CELE_ZK829.7 (Enoyl reductase (ER) domain-containing protein), Caenorhabditis elegans [Q23624]

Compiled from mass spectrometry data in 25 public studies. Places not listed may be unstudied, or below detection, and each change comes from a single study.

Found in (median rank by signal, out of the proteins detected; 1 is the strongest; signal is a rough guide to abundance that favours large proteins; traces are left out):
• whole worm; no. 250 of 1400 (1 study)
• dauer larva; no. 450 of 3100 (1 study)
• whole body; no. 850 of 4900 (6 studies, 650 to 1800)
• whole organism; no. 1000 of 4100 (6 studies, 570 to 1600)
• larva; no. 920 of 3300 (1 study)
• whole animal; no. 1200 of 4700 (4 studies, 640 to 1500)
• young adult; no. 1800 of 5200 (2 studies, 1700 to 1900)
• adult worm; no. 1200 of 2100 (1 study)
• intestine; no. 1300 of 2100 (1 study)
• gonad; no. 1400 of 2500 (1 study)

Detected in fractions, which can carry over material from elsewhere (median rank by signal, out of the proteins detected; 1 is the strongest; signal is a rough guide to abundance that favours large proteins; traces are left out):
• whole-animal lysate, soluble fraction; no. 440 of 4000 (1 study)
• whole-animal lysate, insoluble fraction; no. 460 of 2700 (1 study)
• whole animal, insoluble fraction; no. 1100 of 3900 (1 study)

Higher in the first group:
• single whole adult Caenorhabditis elegans worms; adult day 10 vs adult day 1: 1.5x (n=10)
• single whole adult Caenorhabditis elegans worms; adult day 5 vs adult day 1: 2.2x (n=11)
• whole adult C. elegans worms; daf-2(e1370) vs wild type, both at day 15 of adulthood: 1.9x (n=4)
• whole adult Caenorhabditis elegans worms fed E. coli HT115; adult day 12 vs adult day 2, both control RNAi: 1.9x (n=5)

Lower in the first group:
• whole daf-2(e1370) mutant Caenorhabditis elegans larvae; L3 larvae (exiting dauer) vs dauer larvae: 3.7x (n=3)

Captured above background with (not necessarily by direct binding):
• immunoprecipitates from wild-type Caenorhabditis elegans at day 5 of adulthood; anti-Lys48-linked polyubiquitin IP vs anti-FLAG control IP: quantified only in K48 polyUb IP (n=3)

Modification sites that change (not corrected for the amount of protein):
• S12 phosphorylation (Q23624): L1 larvae of Caenorhabditis elegans; daf-15 knockdown vs control: 5.7x higher (n=10)